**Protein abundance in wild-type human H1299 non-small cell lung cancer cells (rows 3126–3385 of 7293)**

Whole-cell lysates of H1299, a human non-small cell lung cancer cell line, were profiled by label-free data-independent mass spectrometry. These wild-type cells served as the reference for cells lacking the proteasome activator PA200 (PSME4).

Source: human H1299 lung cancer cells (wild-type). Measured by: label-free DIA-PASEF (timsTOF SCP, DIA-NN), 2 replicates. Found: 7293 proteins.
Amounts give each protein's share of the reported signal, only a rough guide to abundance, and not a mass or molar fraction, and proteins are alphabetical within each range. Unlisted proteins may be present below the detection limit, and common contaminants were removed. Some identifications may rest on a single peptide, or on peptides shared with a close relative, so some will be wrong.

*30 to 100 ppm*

| gene | accession | name |
| --- | --- | --- |
| AACS | Q86V21 | Acetoacetyl-CoA synthetase |
| ABCC10 | Q5T3U5 | ATP-binding cassette sub-family C member 10 |
| ACOT1 | Q86TX2 | Acyl-coenzyme A thioesterase 1 |
| ACOT13 | Q9NPJ3 | Acyl-coenzyme A thioesterase 13 |
| ADPGK | Q9BRR6 | ADP-dependent glucokinase |
| AKAP1 | Q92667 | A-kinase anchor protein 1, mitochondrial |
| AKAP9 | Q99996 | A-kinase anchor protein 9 |
| ALG2 | Q9H553 | Alpha-1,3/1,6-mannosyltransferase ALG2 |
| ALKBH7 | Q9BT30 | Alpha-ketoglutarate-dependent dioxygenase alkB homolog 7, mitochondrial |
| ANK3 | Q12955 | Ankyrin-3 |
| ANO6 | Q4KMQ2 | Anoctamin-6 |
| ANTXR2 | P58335 | Anthrax toxin receptor 2 |
| AP3B2 | Q13367 | AP-3 complex subunit beta-2 |
| APOL2 | Q9BQE5 | Apolipoprotein L2 |
| ARHGAP20 | Q9P2F6 | Rho GTPase-activating protein 20 |
| ARHGEF18 | Q6ZSZ5 | Rho guanine nucleotide exchange factor 18 |
| ARL3 | P36405 | ADP-ribosylation factor-like protein 3 |
| ARMCX5 | Q6P1M9 | Armadillo repeat-containing X-linked protein 5 |
| ATG16L1 | Q676U5 | Autophagy-related protein 16-1 |
| ATP6V0D1 | P61421 | V-type proton ATPase subunit d 1 |
| ATXN3 | P54252 | Ataxin-3 |
| ATXN7L3 | Q14CW9 | Ataxin-7-like protein 3 |
| BABAM2 | Q9NXR7 | BRISC and BRCA1-A complex member 2 |
| BAG5 | Q9UL15 | BAG family molecular chaperone regulator 5 |
| BCCIP | Q9P287 | BRCA2 and CDKN1A-interacting protein |
| BICD2 | Q8TD16 | Protein bicaudal D homolog 2 |
| BIN3 | Q9NQY0 | Bridging integrator 3 |
| BRAT1 | Q6PJG6 | Integrator complex assembly factor BRAT1 |
| BRCC3 | P46736 | Lys-63-specific deubiquitinase BRCC36 |
| BRD4 | O60885 | Bromodomain-containing protein 4 |
| C11orf98 | E9PRG8 | Uncharacterized protein C11orf98 |
| C2orf68 | Q2NKX9 | UPF0561 protein C2orf68 |
| C9orf78 | Q9NZ63 | Splicing factor C9orf78 |
| CALCOCO2 | Q13137 | Calcium-binding and coiled-coil domain-containing protein 2 |
| CAMK1 | Q14012 | Calcium/calmodulin-dependent protein kinase type 1 |
| CBX1 | P83916 | Chromobox protein homolog 1 |
| CBX5 | P45973 | Chromobox protein homolog 5 |
| CCNB1 | P14635 | G2/mitotic-specific cyclin-B1 |
| CCNYL1 | Q8N7R7 | Cyclin-Y-like protein 1 |
| CDC5L | Q99459 | Cell division cycle 5-like protein |
| CDCP1 | Q9H5V8 | CUB domain-containing protein 1 |
| CDK11A | Q9UQ88 | Cyclin-dependent kinase 11A |
| CDK17 | Q00537 | Cyclin-dependent kinase 17 |
| CIAO1 | O76071 | Probable cytosolic iron-sulfur protein assembly protein CIAO1 |
| CLCC1 | Q96S66 | Chloride channel CLIC-like protein 1 |
| CLN6 | Q9NWW5 | Ceroid-lipofuscinosis neuronal protein 6 |
| CMC2 | Q9NRP2 | COX assembly mitochondrial protein 2 homolog |
| CNOT10 | Q9H9A5 | CCR4-NOT transcription complex subunit 10 |
| COG6 | Q9Y2V7 | Conserved oligomeric Golgi complex subunit 6 |
| COL18A1 | P39060 | Collagen alpha-1(XVIII) chain |
| COMMD2 | Q86X83 | COMM domain-containing protein 2 |
| COX15 | Q7KZN9 | Heme A synthase COX15 |
| CSNK1G3 | Q9Y6M4 | Casein kinase I isoform gamma-3 |
| CSTF1 | Q05048 | Cleavage stimulation factor subunit 1 |
| CTDP1 | Q9Y5B0 | RNA polymerase II subunit A C-terminal domain phosphatase |
| CUTA | O60888 | Protein CutA |
| CWC27 | Q6UX04 | Spliceosome-associated protein CWC27 homolog |
| CYBC1 | Q9BQA9 | Cytochrome b-245 chaperone 1 |
| D2HGDH | Q8N465 | D-2-hydroxyglutarate dehydrogenase, mitochondrial |
| DBR1 | Q9UK59 | Lariat debranching enzyme |
| DDTL | A6NHG4 | D-dopachrome decarboxylase-like protein |
| DHPS | P49366 | Deoxyhypusine synthase |
| DHRS7 | Q9Y394 | Dehydrogenase/reductase SDR family member 7 |
| DHX29 | Q7Z478 | ATP-dependent RNA helicase DHX29 |
| DHX38 | Q92620 | Pre-mRNA-splicing factor ATP-dependent RNA helicase PRP16 |
| DHX57 | Q6P158 | Putative ATP-dependent RNA helicase DHX57 |
| DICER1 | Q9UPY3 | Endoribonuclease Dicer |
| DNLZ | Q5SXM8 | DNL-type zinc finger protein |
| DNPH1 | O43598 | 5-hydroxymethyl-dUMP N-hydrolase |
| DPH1 | Q9BZG8 | 2-(3-amino-3-carboxypropyl)histidine synthase subunit 1 |
| DST | Q03001 | Dystonin |
| DUSP12 | Q9UNI6 | Dual specificity protein phosphatase 12 |
| ECPAS | Q5VYK3 | Proteasome adapter and scaffold protein ECM29 |
| EEIG2 | Q5T8I3 | EEIG family member 2 |
| EFL1 | Q7Z2Z2 | Elongation factor-like GTPase 1 |
| ELP1 | O95163 | Elongator complex protein 1 |
| ELP2 | Q6IA86 | Elongator complex protein 2 |
| EMC8 | O43402 | ER membrane protein complex subunit 8 |
| EML2 | O95834 | Echinoderm microtubule-associated protein-like 2 |
| EOGT | Q5NDL2 | EGF domain-specific O-linked N-acetylglucosamine transferase |
| EP400 | Q96L91 | E1A-binding protein p400 |
| EPHX2 | P34913 | Bifunctional epoxide hydrolase 2 |
| EPN1 | Q9Y6I3 | Epsin-1 |
| EPS15 | P42566 | Epidermal growth factor receptor substrate 15 |
| ERCC6L | Q2NKX8 | DNA excision repair protein ERCC-6-like |
| ERMP1 | Q7Z2K6 | Endoplasmic reticulum metallopeptidase 1 |
| FCHO1 | O14526 | F-BAR domain only protein 1 |
| FEN1 | P39748 | Flap endonuclease 1 |
| FLAD1 | Q8NFF5 | FAD synthase |
| FLOT2 | Q14254 | Flotillin-2 |
| FLYWCH2 | Q96CP2 | FLYWCH family member 2 |
| FMNL1 | O95466 | Formin-like protein 1 |
| FNDC3B | Q53EP0 | Fibronectin type III domain-containing protein 3B |
| FUCA1 | P04066 | Tissue alpha-L-fucosidase |
| GALNT7 | Q86SF2 | N-acetylgalactosaminyltransferase 7 |
| GLIPR2 | Q9H4G4 | Golgi-associated plant pathogenesis-related protein 1 |
| GLMN | Q92990 | Glomulin |
| GOLGA2 | Q08379 | Golgin subfamily A member 2 |
| GPN1 | Q9HCN4 | GPN-loop GTPase 1 |
| GRWD1 | Q9BQ67 | Glutamate-rich WD repeat-containing protein 1 |
| GSTM1 | P09488 | Glutathione S-transferase Mu 1 |
| GTPBP1 | O00178 | GTP-binding protein 1 |
| GTSF1 | Q8WW33 | Gametocyte-specific factor 1 |
| HEXIM1 | O94992 | Protein HEXIM1 |
| HMGCS1 | Q01581 | Hydroxymethylglutaryl-CoA synthase, cytoplasmic |
| HPDL | Q96IR7 | 4-hydroxyphenylpyruvate dioxygenase-like protein |
| ITGA4 | P13612 | Integrin alpha-4 |
| JAK1 | P23458 | Tyrosine-protein kinase JAK1 |
| JMJD6 | Q6NYC1 | Bifunctional arginine demethylase and lysyl-hydroxylase JMJD6 |
| KATNIP | O60303 | Katanin-interacting protein |
| KDM3B | Q7LBC6 | Lysine-specific demethylase 3B |
| KIAA1191 | Q96A73 | Putative monooxygenase p33MONOX |
| KIF13A | Q9H1H9 | Kinesin-like protein KIF13A |
| KIFBP | Q96EK5 | KIF-binding protein |
| KLHL7 | Q8IXQ5 | Kelch-like protein 7 |
| LAMB2 | P55268 | Laminin subunit beta-2 |
| LAMP1 | P11279 | Lysosome-associated membrane glycoprotein 1 |
| LARP7 | Q4G0J3 | La-related protein 7 |
| LDHAL6B | Q9BYZ2 | L-lactate dehydrogenase A-like 6B |
| LIPA | P38571 | Lysosomal acid lipase/cholesteryl ester hydrolase |
| LLGL1 | Q15334 | Lethal(2) giant larvae protein homolog 1 |
| LPCAT3 | Q6P1A2 | Lysophospholipid acyltransferase 5 |
| LRRC57 | Q8N9N7 | Leucine-rich repeat-containing protein 57 |
| LSM14B | Q9BX40 | Protein LSM14 homolog B |
| MAGED2 | Q9UNF1 | Melanoma-associated antigen D2 |
| MAN2C1 | Q9NTJ4 | Alpha-mannosidase 2C1 |
| MAPKAPK2 | P49137 | MAP kinase-activated protein kinase 2 |
| MATR3 | P43243 | Matrin-3 |
| MBNL2 | Q5VZF2 | Muscleblind-like protein 2 |
| MCEE | Q96PE7 | Methylmalonyl-CoA epimerase, mitochondrial |
| MCRIP1 | C9JLW8 | Mapk-regulated corepressor-interacting protein 1 |
| MDC1 | Q14676 | Mediator of DNA damage checkpoint protein 1 |
| METTL13 | Q8N6R0 | eEF1A lysine and N-terminal methyltransferase |
| MFN1 | Q8IWA4 | Mitofusin-1 |
| MICU1 | Q9BPX6 | Calcium uptake protein 1, mitochondrial |
| MINK1 | Q8N4C8 | Misshapen-like kinase 1 |
| MIPEP | Q99797 | Mitochondrial intermediate peptidase |
| MLF2 | Q15773 | Myeloid leukemia factor 2 |
| MRM2 | Q9UI43 | rRNA methyltransferase 2, mitochondrial |
| MRPL4 | Q9BYD3 | Large ribosomal subunit protein uL4m |
| MRPL40 | Q9NQ50 | Large ribosomal subunit protein mL40 |
| MRPL51 | Q4U2R6 | Large ribosomal subunit protein mL51 |
| MRPS2 | Q9Y399 | Small ribosomal subunit protein uS2m |
| MT-ND5 | P03915 | NADH-ubiquinone oxidoreductase chain 5 |
| MTPAP | Q9NVV4 | Poly(A) RNA polymerase, mitochondrial |
| MTSS2 | Q765P7 | Protein MTSS 2 |
| MYADM | Q96S97 | Myeloid-associated differentiation marker |
| MYCBP2 | O75592 | E3 ubiquitin-protein ligase MYCBP2 |
| MYF6 | P23409 | Myogenic factor 6 |
| MYO1E | Q12965 | Unconventional myosin-Ie |
| MYO9B | Q13459 | Unconventional myosin-IXb |
| NCAPD3 | P42695 | Condensin-2 complex subunit D3 |
| NCBP2 | P52298 | Nuclear cap-binding protein subunit 2 |
| NDRG1 | Q92597 | Protein NDRG1 |
| NDUFAF1 | Q9Y375 | Complex I intermediate-associated protein 30, mitochondrial |
| NDUFB7 | P17568 | NADH dehydrogenase [ubiquinone] 1 beta subcomplex subunit 7 |
| NECAP2 | Q9NVZ3 | Adaptin ear-binding coat-associated protein 2 |
| NECTIN2 | Q92692 | Nectin-2 |
| NEMF | O60524 | Ribosome quality control complex subunit NEMF |
| NFKBIB | Q15653 | NF-kappa-B inhibitor beta |
| NFYC | Q13952 | Nuclear transcription factor Y subunit gamma |
| NLE1 | Q9NVX2 | Notchless protein homolog 1 |
| NOP56 | O00567 | Nucleolar protein 56 |
| NOSIP | Q9Y314 | Nitric oxide synthase-interacting protein |
| NRAS | P01111 | GTPase NRas |
| NRBF2 | Q96F24 | Nuclear receptor-binding factor 2 |
| NSUN5 | Q96P11 | 28S rRNA (cytosine-C(5))-methyltransferase |
| NT5C3B | Q969T7 | 7-methylguanosine phosphate-specific 5'-nucleotidase |
| NTAQ1 | Q96HA8 | Protein N-terminal glutamine amidohydrolase |
| NUP62 | P37198 | Nuclear pore glycoprotein p62 |
| ORMDL1 | Q9P0S3 | ORM1-like protein 1 |
| OS9 | Q13438 | Protein OS-9 |
| PALM2AKAP2 | Q9Y2D5 | PALM2-AKAP2 fusion protein |
| PALS2 | Q9NZW5 | Protein PALS2 |
| PATZ1 | Q9HBE1 | POZ-, AT hook-, and zinc finger-containing protein 1 |
| PDS5B | Q9NTI5 | Sister chromatid cohesion protein PDS5 homolog B |
| PHACTR4 | Q8IZ21 | Phosphatase and actin regulator 4 |
| PIK3R4 | Q99570 | Phosphoinositide 3-kinase regulatory subunit 4 |
| PKP3 | Q9Y446 | Plakophilin-3 |
| PLP2 | Q04941 | Proteolipid protein 2 |
| PLXNB2 | O15031 | Plexin-B2 |
| POLR2E | P19388 | DNA-directed RNA polymerases I, II, and III subunit RPABC1 |
| POLRMT | O00411 | DNA-directed RNA polymerase, mitochondrial |
| POP1 | Q99575 | Ribonucleases P/MRP protein subunit POP1 |
| PPM1A | P35813 | Protein phosphatase 1A |
| PPP3CC | P48454 | Serine/threonine-protein phosphatase 2B catalytic subunit gamma isoform |
| PRMT7 | Q9NVM4 | Protein arginine N-methyltransferase 7 |
| PTMS | P20962 | Parathymosin |
| PUS1 | Q9Y606 | Pseudouridylate synthase 1 homolog |
| RAB11FIP1 | Q6WKZ4 | Rab11 family-interacting protein 1 |
| RAB3GAP2 | Q9H2M9 | Rab3 GTPase-activating protein non-catalytic subunit |
| RAB9B | Q9NP90 | Ras-related protein Rab-9B |
| RABIF | P47224 | Guanine nucleotide exchange factor MSS4 |
| RABL6 | Q3YEC7 | Rab-like protein 6 |
| RALBP1 | Q15311 | RalA-binding protein 1 |
| RASA1 | P20936 | Ras GTPase-activating protein 1 |
| RB1 | P06400 | Retinoblastoma-associated protein |
| REL | Q04864 | Proto-oncogene c-Rel |
| RELCH | Q9P260 | RAB11-binding protein RELCH |
| REPS1 | Q96D71 | RalBP1-associated Eps domain-containing protein 1 |
| RETREG3 | Q86VR2 | Reticulophagy regulator 3 |
| RFX1 | P22670 | MHC class II regulatory factor RFX1 |
| RIDA | P52758 | 2-iminobutanoate/2-iminopropanoate deaminase |
| RIGI | O95786 | Antiviral innate immune response receptor RIG-I |
| RIPOR1 | Q6ZS17 | Rho family-interacting cell polarization regulator 1 |
| RPS10P5 | Q9NQ39 | Putative ribosomal protein eS10-like |
| RPUSD3 | Q6P087 | Mitochondrial mRNA pseudouridine synthase RPUSD3 |
| RTF2 | Q9BY42 | Replication termination factor 2 |
| SBF1 | O95248 | Myotubularin-related protein 5 |
| SCYL2 | Q6P3W7 | SCY1-like protein 2 |
| SDSL | Q96GA7 | Serine dehydratase-like |
| SEC11A | P67812 | Signal peptidase complex catalytic subunit SEC11A |
| SEC14L2 | O76054 | SEC14-like protein 2 |
| SELENOT | P62341 | Thioredoxin reductase-like selenoprotein T |
| SH3GLB2 | Q9NR46 | Endophilin-B2 |
| SKIC2 | Q15477 | Superkiller complex protein 2 |
| SKIC8 | Q9GZS3 | Superkiller complex protein 8 |
| SLBP | Q14493 | Histone RNA hairpin-binding protein |
| SLC25A40 | Q8TBP6 | Mitochondrial glutathione transporter SLC25A40 |
| SLC27A4 | Q6P1M0 | Long-chain fatty acid transport protein 4 |
| SLC30A9 | Q6PML9 | Proton-coupled zinc antiporter SLC30A9, mitochondrial |
| SMARCB1 | Q12824 | SWI/SNF-related matrix-associated actin-dependent regulator of chromatin subfamily B member 1 |
| SMARCC1 | Q92922 | SWI/SNF complex subunit SMARCC1 |
| SNW1 | Q13573 | SNW domain-containing protein 1 |
| SORBS3 | O60504 | Vinexin |
| SOS1 | Q07889 | Son of sevenless homolog 1 |
| SPINT2 | O43291 | Kunitz-type protease inhibitor 2 |
| STX6 | O43752 | Syntaxin-6 |
| SVIL | O95425 | Supervillin |
| SZRD1 | Q7Z422 | SUZ RNA-binding domain-containing |
| TAB1 | Q15750 | TGF-beta-activated kinase 1 and MAP3K7-binding protein 1 |
| TAF7 | Q15545 | Transcription initiation factor TFIID subunit 7 |
| TAOK3 | Q9H2K8 | Serine/threonine-protein kinase TAO3 |
| TBRG4 | Q969Z0 | FAST kinase domain-containing protein 4 |
| TELO2 | Q9Y4R8 | Telomere length regulation protein TEL2 homolog |
| TGFBI | Q15582 | Transforming growth factor-beta-induced protein ig-h3 |
| TGS1 | Q96RS0 | Trimethylguanosine synthase |
| TIA1 | P31483 | Cytotoxic granule associated RNA binding protein TIA1 |
| TIAM2 | Q8IVF5 | Rho guanine nucleotide exchange factor TIAM2 |
| TMED8 | Q6PL24 | Protein TMED8 |
| TMEM145 | Q8NBT3 | Transmembrane protein 145 |
| TMEM87A | Q8NBN3 | Transmembrane protein 87A |
| TOM1L1 | O75674 | TOM1-like protein 1 |
| TRA2A | Q13595 | Transformer-2 protein homolog alpha |
| TUBGCP3 | Q96CW5 | Gamma-tubulin complex component 3 |
| U2AF2 | P26368 | Splicing factor U2AF 65 kDa subunit |
| UBE2Q1 | Q7Z7E8 | Ubiquitin-conjugating enzyme E2 Q1 |
| UBE3A | Q05086 | Ubiquitin-protein ligase E3A |
| UBR7 | Q8N806 | Putative E3 ubiquitin-protein ligase UBR7 |
| UNC93B1 | Q9H1C4 | Protein unc-93 homolog B1 |
| URI1 | O94763 | Unconventional prefoldin RPB5 interactor 1 |
| VAV2 | P52735 | Guanine nucleotide exchange factor VAV2 |
| VPS33A | Q96AX1 | Vacuolar protein sorting-associated protein 33A |
| VPS52 | Q8N1B4 | Vacuolar protein sorting-associated protein 52 homolog |
| WDR13 | Q9H1Z4 | WD repeat-containing protein 13 |
| WDR20 | Q8TBZ3 | WD repeat-containing protein 20 |
| WIPI2 | Q9Y4P8 | WD repeat domain phosphoinositide-interacting protein 2 |
| XPOT | O43592 | Exportin-T |
| XRCC4 | Q13426 | DNA repair protein XRCC4 |
| ZNF598 | Q86UK7 | E3 ubiquitin-protein ligase ZNF598 |